# Akkermansia muciniphila Late embryogenesis abundant protein (Amuc_0882)

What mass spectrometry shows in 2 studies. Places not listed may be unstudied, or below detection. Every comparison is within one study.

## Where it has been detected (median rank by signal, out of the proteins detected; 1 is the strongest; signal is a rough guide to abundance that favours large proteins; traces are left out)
- feces (Mus musculus with Bacteroides caecimuris with Akkermansia muciniphila) [#2600 of 3900 (1 study)]

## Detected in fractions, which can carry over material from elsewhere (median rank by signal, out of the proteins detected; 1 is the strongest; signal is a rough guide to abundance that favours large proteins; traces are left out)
- cultured cells, EV-free supernatant [#53 of 1000 (1 study)]
- cultured cells, extracellular vesicles [#260 of 1200 (1 study)]

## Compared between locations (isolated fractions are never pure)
- extracellular vesicles vs EV-free supernatant — secreted fractions of Akkermansia muciniphila culture medium — 7.1× lower (n=3)